Knee synovial membrane proteins in women versus men with osteoarthritis

Synovial membrane was collected during total knee replacement from postmenopausal women and age-matched men with knee osteoarthritis. Its proteome was compared between the sexes using isobaric tandem mass tags. Women with knee osteoarthritis often report more pain than men of similar age and radiographic grade, which motivated the search for sex differences in the joint lining.

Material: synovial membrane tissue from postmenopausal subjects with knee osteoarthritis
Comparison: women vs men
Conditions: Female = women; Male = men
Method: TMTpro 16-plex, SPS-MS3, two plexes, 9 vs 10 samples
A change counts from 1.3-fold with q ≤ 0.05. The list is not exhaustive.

Of 6956 proteins tested, none was higher and 2 lower in “Female” than in “Male”.

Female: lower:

| gene | protein | fold change | consistent replicates |
| --- | --- | --- | --- |
| RPS4Y1 | Small ribosomal subunit protein eS4, Y isoform 1 | 23x | 9/9 |
| EIF1AY | Eukaryotic translation initiation factor 1A, Y-chromosomal | 9.3x | 9/9 |

The two proteins that passed the test are encoded on the Y chromosome: ribosomal protein eS4 Y isoform and the Y-linked translation initiation factor eIF1A. Both are lower in women because women have no Y chromosome, so these changes confirm the sex of the samples rather than revealing a disease mechanism.